# Stathmin (STMN1), Homo sapiens (entries 1 to 294 of 1471)

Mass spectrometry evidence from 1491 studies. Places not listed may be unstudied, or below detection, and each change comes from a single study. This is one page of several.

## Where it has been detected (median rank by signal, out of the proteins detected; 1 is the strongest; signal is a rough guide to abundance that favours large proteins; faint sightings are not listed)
• double-positive cells  rank 9 of 5800 (1 study)
• neurons  rank 10 of 5800 (1 study)
• iPSC-derived dopaminergic neurons  rank 13 of 8800 (1 study)
• telencephalic organoids  rank 14 of 5900 (1 study)
• Merkel cell carcinoma xenograft tumor (Homo sapiens with Mus musculus)  rank 21 of 11000 (1 study)
• MOLT-4 cells  rank 22 of 5600 (2 studies, 20 to 25)
• hESC-derived organoids  rank 26 of 7200 (1 study)
• striatum  rank 10 of 840 (1 study)
• dorsal subventricular zone  rank 11 of 770 (1 study)
• medulloblastoma tumor  rank 36 of 8300 (1 study)
• Ewing sarcoma cells  rank 35 of 7300 (1 study)
• subplate  rank 12 of 830 (1 study)
• medulloblastoma  rank 37 of 7700 (2 studies, 31 to 43)
• lateral ganglionic eminence  rank 12 of 770 (1 study)
• medial ganglionic eminence  rank 12 of 760 (1 study)
• NT2 cells  rank 35 of 6100 (2 studies, 12 to 58)
• OMM2.5 cells  rank 26 of 3400 (1 study)
• stem cell-derived islets  rank 32 of 4700 (1 study)
• pluripotent stem cell-derived neurons  rank 31 of 4100 (1 study)
• HD-MB03 cells  rank 34 of 4300 (2 studies, 25 to 42)
• mobilized peripheral blood CD34+ cells  rank 47 of 8300 (1 study)
• SEM cells  rank 47 of 8100 (1 study)
• cerebellar cortex  rank 15 of 790 (1 study)
• NBL-S cells  rank 35 of 3900 (1 study)
• NALM-6 cells  rank 53 of 8100 (1 study)
• LX-2 cells  rank 50 of 7300 (2 studies, 19 to 82)
• OCI cells  rank 32 of 2900 (1 study)
• IGROV1 cells  rank 43 of 5200 (1 study)
• cerebellar white matter  rank 18 of 890 (1 study)
• SH-SY5Y cells  rank 52 of 7100 (16 studies, middle half 30 to 130)
• HPB-ALL cells  rank 38 of 3200 (1 study)
• ALL-SIL cells  rank 39 of 3300 (1 study)
• RS4;11 cells  rank 60 of 5800 (1 study)
• QBI-293 cells  rank 66 of 7000 (1 study)
• AML cells  rank 62 of 6000 (3 studies, 23 to 350)
• cortical plate  rank 42 of 2600 (1 study)
• Jurkat cells  rank 55 of 4400 (19 studies, middle half 36 to 96)
• DAOY cells  rank 65 of 5900 (2 studies, 30 to 100)
• Kasumi-1 cells  rank 57 of 4500 (3 studies, 48 to 140)
• NLF cells  rank 51 of 3600 (1 study)
• leukemic stem/progenitor cells  rank 76 of 7800 (1 study)
• induced neurons  rank 67 of 5900 (5 studies, 1 to 960)
• NCI-H660 cells  rank 87 of 9500 (1 study)
• CD34+ hematopoietic stem/progenitor cells  rank 75 of 7000 (1 study)
• brain organoids (Homo sapiens with Oropouche virus)  rank 65 of 5200 (1 study)
• diffuse intrinsic pontine glioma cells  rank 47 of 2600 (1 study)
• cortical neurons  rank 43 of 2200 (1 study)
• T-ALL cells  rank 66 of 4800 (2 studies, 59 to 72)
• lymphoma cell lines  rank 91 of 9100 (1 study)
• COR-L24 cells  rank 88 of 8500 (1 study)
• OV81.2 cells  rank 81 of 7200 (1 study)
• aortic smooth muscle cells  rank 73 of 5300 (1 study)
• dorsolateral prefrontal cortex  rank 55 of 2800 (1 study)
• spinal cord  rank 30 of 820 (1 study)
• KARPAS-45 cells  rank 61 of 3400 (1 study)
• iPSC-derived cardiomyocyte differentiation culture  rank 70 of 4400 (1 study)
• K562 cells  rank 83 of 6000 (22 studies, middle half 56 to 190)
• PeTa cells  rank 65 of 3700 (1 study)
• NT2-D1 cells  rank 75 of 4800 (1 study)
• H9 embryonic stem cells  rank 73 of 4600 (1 study)
• SKM-1 cells  rank 85 of 6000 (1 study)
• HMEC-1 cells  rank 64 of 3300 (1 study)
• BEAS-2B cells  rank 56 of 2500 (3 studies, 29 to 230)
• HEK293 Flp-In cells  rank 100 of 8400 (1 study)
• U-937 cells  rank 81 of 4900 (7 studies, 50 to 140)
• iPSC-derived neuronal cells  rank 100 of 7600 (1 study)
• WaGa cells (Homo sapiens with Merkel cell polyomavirus)  rank 76 of 4200 (1 study)
• KURAMOCHI cells  rank 87 of 5100 (1 study)
• EOL-1 cells  rank 94 of 5900 (1 study)
• VL-17A cells  rank 97 of 6100 (1 study)
• SUP-T1 cells  rank 64 of 2700 (2 studies, 26 to 100)
• AC16 cells  rank 100 of 6500 (2 studies, 97 to 100)
• iPSC-derived myoblasts  rank 98 of 5700 (1 study)
• prostate cancer cells  rank 110 of 7100 (3 studies, 47 to 1500)
• neural progenitor cells  rank 82 of 4000 (6 studies, 31 to 820)
• U1 cells (Homo sapiens with Human immunodeficiency virus 1)  rank 100 of 6400 (1 study)
• P12-ICHIKAWA cells  rank 76 of 3300 (1 study)
• UT-7 cells  rank 100 of 5900 (1 study)
• frontal lobe  rank 72 of 3000 (1 study)
• KM12SM cells  rank 110 of 6700 (1 study)
• perirhinal cortex  rank 96 of 4900 (1 study)
• MM6 cells  rank 110 of 5900 (1 study)
• CaOV3 cells  rank 98 of 5000 (1 study)
• neuroblastoma cells  rank 55 of 1600 (3 studies, 35 to 270)
• PLB-985 cells  rank 110 of 5900 (1 study)
• OCI-AML5 cells  rank 110 of 5900 (1 study)
• MD55A3 cells  rank 120 of 7700 (1 study)
• SU-DIPGXIII cells  rank 73 of 2600 (1 study)
• LPS141 cells  rank 120 of 6600 (1 study)
• OPM-2 cells  rank 130 of 8100 (1 study)
• SNU-423 cells  rank 120 of 6600 (1 study)
• HGEK-16 gingival keratinocytes (Homo sapiens with Aggregatibacter actinomycetemcomitans)  rank 87 of 3300 (1 study)
• patient-derived glioblastoma cells  rank 100 of 4100 (1 study)
• luminal progenitor cells  rank 120 of 5800 (1 study)
• iPSC-derived podocytes  rank 92 of 3400 (1 study)
• KG-1a cells  rank 120 of 6000 (1 study)
• HGEK-16 gingival keratinocytes (Homo sapiens with Aggregatibacter aphrophilus)  rank 91 of 3300 (1 study)
• OVCAR-8 cells  rank 100 of 4100 (2 studies, 89 to 120)
• trophectoderm-like cells  rank 150 of 8600 (1 study)
• ME-1 cells  rank 120 of 5800 (1 study)
• Mono-Mac-6 cells  rank 120 of 6000 (1 study)
• H1299 cells  rank 140 of 7300 (3 studies, 100 to 2000)
• JeKo-1 cells  rank 120 of 5500 (1 study)
• PANC-1 and stellate cell co-culture  rank 79 of 2200 (1 study)
• LP-1 cells  rank 150 of 8100 (1 study)
• hippocampal graft (Homo sapiens with Mus musculus)  rank 150 of 7600 (1 study)
• MM.1S cells  rank 130 of 5600 (8 studies, middle half 100 to 190)
• endothelial colony forming cells  rank 160 of 8300 (1 study)
• LOUCY cells  rank 110 of 3600 (1 study)
• JHOC-5 cells  rank 150 of 6900 (2 studies, 130 to 180)
• MOLM-13 cells  rank 140 of 5800 (3 studies, 67 to 190)
• SK-N-BE(2) cells  rank 150 of 6600 (2 studies, 43 to 250)
• olfactory neuroepithelial cells  rank 100 of 2900 (1 study)
• MV4-11 cells  rank 150 of 6300 (6 studies, 79 to 180)
• CCRF-CEM cells  rank 110 of 3600 (1 study)
• ES-2 cells  rank 130 of 4800 (1 study)
• U251 cells  rank 140 of 5700 (2 studies, 130 to 150)
• amygdala  rank 77 of 1700 (1 study)
• OCI-AML2 cells  rank 140 of 5200 (2 studies, 95 to 180)
• HGEK-16 gingival keratinocytes  rank 100 of 3100 (1 study)
• mesangial cells  rank 160 of 6800 (1 study)
• OVSAHO cells  rank 140 of 5000 (1 study)
• entorhinal cortex  rank 130 of 4800 (1 study)
• MFM223 and MDA-MB-231 cells  rank 160 of 6900 (1 study)
• BT40 cells  rank 130 of 4600 (1 study)
• Flp-In 293 cells  rank 170 of 7700 (1 study)
• teratoma  rank 110 of 3400 (1 study)
• SK-N-BE(2)-C cells  rank 130 of 4700 (1 study)
• KG-1 cells  rank 150 of 6000 (1 study)
• LGG275 astrocytoma cells  rank 140 of 5300 (1 study)
• PL-21 cells  rank 150 of 5700 (1 study)
• PANC-1 cells  rank 150 of 5600 (8 studies, middle half 120 to 210)
• HSMM-C3 cells  rank 130 of 4100 (1 study)
• HGEK-16 gingival keratinocytes (Homo sapiens with Aggregatibacter aphrophilus with Aggregatibacter actinomycetemcomitans)  rank 120 of 3300 (1 study)
• PEER cells  rank 120 of 3400 (1 study)
• skeletal muscle organoids  rank 61 of 920 (1 study)
• neural stem cells  rank 190 of 8400 (2 studies, 82 to 290)
• Huh-7 Lunet cells  rank 110 of 2700 (1 study)
• BJ-5ta cells  rank 160 of 6400 (1 study)
• HSB-2 cells  rank 120 of 3300 (1 study)
• SW1990 cells  rank 180 of 7000 (1 study)
• cerebral organoids  rank 160 of 5700 (8 studies, middle half 60 to 350)
• RD cells  rank 190 of 7700 (2 studies, 150 to 220)
• differentiated SH-SY5Y cells  rank 78 of 1300 (1 study)
• Panc 10.05 cells  rank 160 of 5500 (1 study)
• EA.hy926 cells  rank 190 of 7900 (2 studies, 90 to 290)
• SIG-M5 cells  rank 170 of 5800 (1 study)
• SK-N-SH cells (Homo sapiens with Japanese encephalitis virus)  rank 120 of 3200 (1 study)
• H441 cells  rank 190 of 7600 (3 studies, 120 to 460)
• iPSC-derived midbrain progenitor cells  rank 180 of 6700 (1 study)
• GSC456 glioblastoma stem cells  rank 190 of 7000 (1 study)
• HEL92.1.7 cells  rank 170 of 5800 (1 study)
• glioblastoma tumor  rank 130 of 3100 (1 study)
• brain endothelial cells  rank 210 of 8500 (1 study)
• skin-derived mast cells  rank 150 of 4100 (1 study)
• embryoid bodies  rank 200 of 7200 (1 study)
• SeAx cells  rank 140 of 3500 (1 study)
• SK-N-SH cells  rank 130 of 3300 (1 study)
• A2780 cells  rank 180 of 6100 (4 studies, 100 to 300)
• SK-N-SH cells (Homo sapiens with Severe acute respiratory syndrome coronavirus 2)  rank 160 of 4600 (1 study)
• SK-N-SH cells (Homo sapiens with West Nile virus)  rank 130 of 3200 (1 study)
• iPSC-derived astrocytes (Homo sapiens with JC polyomavirus)  rank 210 of 7600 (1 study)
• KM12C cells  rank 200 of 6800 (1 study)
• Ramos cells  rank 160 of 4500 (5 studies, 150 to 1400)
• tumor  rank 190 of 6200 (1 study)
• neural stem cell spheroids  rank 130 of 2600 (1 study)
• brain microvascular endothelial cells  rank 170 of 4900 (5 studies, 140 to 390)
• hippocampus  rank 160 of 4100 (4 studies, 110 to 280)
• dental pulp stem cells  rank 160 of 4400 (1 study)
• dermal microvascular endothelial cells  rank 200 of 6700 (2 studies, 130 to 280)
• MKL-1 cells (Homo sapiens with Merkel cell polyomavirus)  rank 160 of 3900 (1 study)
• white matter  rank 130 of 2600 (5 studies, 72 to 1200)
• MAST109 cells  rank 240 of 8700 (1 study)
• B-ALL cells  rank 110 of 1800 (1 study)
• hTERT RPE-1 cells  rank 220 of 7100 (3 studies, 190 to 220)
• BLM cells  rank 230 of 7700 (1 study)
• reticulocytes  rank 89 of 1200 (1 study)
• CA1 region of hippocampus  rank 190 of 5300 (1 study)
• OCI-AML3 cells  rank 180 of 4300 (3 studies, 150 to 220)
• lung endothelial cells  rank 250 of 8500 (1 study)
• bone marrow  rank 170 of 3800 (2 studies, 160 to 170)
• cerebral cortex  rank 180 of 4600 (6 studies, 12 to 470)
• aortic endothelial cells  rank 210 of 6100 (2 studies, 180 to 240)
• BeWo b30 cells  rank 170 of 4000 (1 study)
• ovarian clear cell carcinoma cells  rank 210 of 6100 (1 study)
• BT-549 cells  rank 210 of 5900 (4 studies, 95 to 670)
• MO3.13 cells  rank 100 of 1400 (2 studies, 58 to 150)
• HL-60 cells  rank 190 of 4600 (6 studies, 52 to 2200)
• LNCaP AI cells  rank 230 of 6700 (1 study)
• umbilical vein endothelial cells  rank 180 of 4100 (6 studies, 53 to 620)
• kidney endothelial cells  rank 260 of 8500 (1 study)
• iPSC-derived retinal pigment epithelium  rank 240 of 7600 (1 study)
• dermal lymphatic endothelial cells  rank 190 of 4600 (1 study)
• lung microvascular endothelial cells  rank 190 of 4600 (1 study)
• iPSC-derived neural stem cells  rank 110 of 1500 (1 study)
• T2 cells  rank 190 of 4700 (1 study)
• brainstem organoids  rank 160 of 3000 (1 study)
• MDA-MB-468 cells  rank 210 of 5600 (5 studies, 130 to 600)
• OVCAR-3 cells  rank 240 of 7300 (3 studies, 77 to 760)
• HK-2 cells  rank 190 of 4600 (2 studies, 54 to 330)
• mammary xenograft tumor (Homo sapiens with Mus musculus)  rank 260 of 8100 (1 study)
• MIA PaCa-2 cells  rank 200 of 5000 (10 studies, middle half 180 to 390)
• differentiated neural progenitor cells  rank 220 of 5900 (1 study)
• iPSC-derived neural stem cells (Homo sapiens with Zika virus)  rank 110 of 1500 (1 study)
• ML-2 cells  rank 220 of 5800 (1 study)
• SW620 cells  rank 210 of 5000 (6 studies, 110 to 320)
• U2OS cells  rank 220 of 5400 (17 studies, middle half 130 to 560)
• BE(2)-C cells  rank 220 of 5400 (2 studies, 120 to 320)
• MCF7-TR cells  rank 110 of 1300 (1 study)
• HPAC cells  rank 190 of 4300 (2 studies, 180 to 200)
• cardiac organoids  rank 220 of 5200 (2 studies, 100 to 330)
• A375R cells  rank 230 of 5600 (1 study)
• SW480 and SW620 cells  rank 180 of 3700 (1 study)
• brain  rank 200 of 4300 (6 studies, 100 to 1100)
• IMR-90 cells  rank 260 of 7500 (1 study)
• cancer cell lines  rank 260 of 6900 (2 studies, 230 to 290)
• iPSC-derived midbrain dopaminergic neurons  rank 260 of 6800 (2 studies, 37 to 470)
• SET-2 cells  rank 240 of 5900 (1 study)
• 1BR3-hTERT cells  rank 270 of 7400 (1 study)
• iPSC-derived neural stem cells (Homo sapiens with Dengue virus)  rank 120 of 1500 (1 study)
• LUHMES cells  rank 220 of 4700 (2 studies, 55 to 380)
• T-REx-293 cells  rank 270 of 7100 (2 studies, 130 to 400)
• LN-18 cells  rank 150 of 2300 (1 study)
• NIH:OVCAR-3 cells  rank 220 of 4900 (1 study)
• blastocyst  rank 240 of 5800 (1 study)
• KCNR cells  rank 300 of 8700 (1 study)
• iPSC-derived neurons  rank 270 of 6800 (6 studies, 13 to 630)
• cardiac endothelial cells  rank 300 of 8400 (1 study)
• giant cell tumor of bone cells  rank 270 of 7000 (1 study)
• thymus  rank 180 of 3100 (1 study)
• midbrain organoids  rank 220 of 4400 (2 studies, 120 to 310)
• SK-MEL-2 cells  rank 270 of 6600 (1 study)
• melanoma tumor  rank 170 of 2700 (1 study)
• SK-OV-3 cells  rank 190 of 3400 (6 studies, 27 to 830)
• cholangiocytes  rank 290 of 7500 (1 study)
• pluripotent stem cells  rank 250 of 5600 (1 study)
• Ishikawa cells  rank 250 of 5400 (2 studies, 240 to 250)
• AC16 cells (Homo sapiens with Severe acute respiratory syndrome coronavirus 2)  rank 220 of 4400 (1 study)
• cortical organoids  rank 240 of 4800 (5 studies, 46 to 900)
• MDA-MB-231 cells  rank 220 of 4200 (39 studies, middle half 110 to 350)
• HMy2.C1R cells  rank 300 of 7700 (1 study)
• HEK293 cells  rank 250 of 5400 (51 studies, middle half 200 to 420)
• KMS-34 cells  rank 240 of 4700 (1 study)
• 1321N1 cells  rank 360 of 11000 (1 study)
• CD8+ CAR-T cells  rank 280 of 6400 (1 study)
• MEG-01 cells  rank 300 of 7300 (2 studies, 100 to 490)
• Ewing sarcoma xenograft tumors (Homo sapiens with Mus musculus)  rank 260 of 5600 (1 study)
• Flp-In T-REx 293 cells  rank 320 of 8300 (1 study)
• RPE1 cells  rank 220 of 3800 (4 studies, 94 to 520)
• SK-MEL-147 cells  rank 310 of 8000 (1 study)
• U-87 MG cells  rank 300 of 7400 (3 studies, 240 to 520)
• SNU-C5 cells (Homo sapiens with Escherichia coli)  rank 340 of 9100 (1 study)
• pancreatic stellate cells  rank 180 of 2600 (2 studies, 120 to 250)
• MOLT-16 cells  rank 210 of 3400 (1 study)
• SNU-C5 cells  rank 320 of 8000 (1 study)
• OKF6/TERT1 cells  rank 240 of 4100 (1 study)
• HMC3 cells  rank 330 of 8100 (2 studies, 180 to 480)
• liver endothelial cells  rank 340 of 8400 (1 study)
• hematopoietic stem cells  rank 220 of 3500 (1 study)
• THP-1 cells  rank 250 of 4400 (17 studies, middle half 140 to 400)
• IMR-32 cells  rank 210 of 3200 (1 study)
• blood outgrowth endothelial cells  rank 340 of 8300 (1 study)
• Mast97 cells  rank 350 of 8700 (1 study)
• CD34+ bone marrow cells  rank 240 of 4100 (1 study)
• HLE-B3 cells  rank 260 of 4600 (1 study)
• SD-1 cells  rank 290 of 5700 (1 study)
• Burkitt lymphoma tumor  rank 260 of 4900 (1 study)
• HK-2 cells (Homo sapiens with Severe acute respiratory syndrome coronavirus 2)  rank 250 of 4300 (1 study)
• medulla oblongata  rank 210 of 2900 (1 study)
• AMO-1 cells  rank 240 of 3900 (2 studies, 220 to 270)
• RPTEC/TERT1 cells  rank 250 of 4000 (1 study)
• neuroepithelial stem cells  rank 220 of 3200 (1 study)
• HUVEC  rank 310 of 6300 (6 studies, 180 to 1600)
• HAP1 cells  rank 330 of 7000 (11 studies, middle half 170 to 990)
• KGN cells  rank 250 of 4100 (3 studies, 200 to 400)
• VCaP cells  rank 310 of 6300 (2 studies, 240 to 390)
• high-grade glioma  rank 230 of 3500 (2 studies, 24 to 440)
• DU145 cells  rank 310 of 6200 (2 studies, 300 to 320)
• EBC-1 cells  rank 280 of 5000 (2 studies, 150 to 420)
• DKFZ-BT40 cells  rank 300 of 5600 (1 study)
• SK-N-BE(2) cells (Homo sapiens with Human alphaherpesvirus 3)  rank 300 of 5600 (1 study)
• monocytes  rank 220 of 3000 (3 studies, 100 to 390)
• A375 cells  rank 290 of 5400 (14 studies, middle half 180 to 500)
• Capan-2 cells  rank 240 of 3700 (2 studies, 240 to 250)
• osteosarcoma cells  rank 340 of 7100 (1 study)
• SW480 cells  rank 330 of 6500 (9 studies, middle half 180 to 400)
• Huh7 xenograft tumor (Homo sapiens with Mus musculus)  rank 270 of 4400 (1 study)
• T cells  rank 250 of 3700 (7 studies, 15 to 2000)
• mesenchymal stem cells  rank 320 of 6300 (3 studies, 190 to 1000)
• astrocytes  rank 260 of 4000 (3 studies, 37 to 1500)
• CHME3 cells  rank 250 of 3800 (1 study)
• induced pluripotent stem cells  rank 340 of 7000 (20 studies, middle half 190 to 450)
• NCI-H23 cells  rank 300 of 5400 (2 studies, 110 to 500)
• ventricular zone  rank 210 of 2600 (1 study)